## PS 18:2_20:4

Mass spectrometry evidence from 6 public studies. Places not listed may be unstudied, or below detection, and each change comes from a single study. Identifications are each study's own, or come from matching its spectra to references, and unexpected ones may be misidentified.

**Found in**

liver (Mus musculus): 2 studies
cerebrum (Mus musculus): 2 studies
blood (Homo sapiens): 1 study
dorsolateral prefrontal cortex (Homo sapiens): 1 study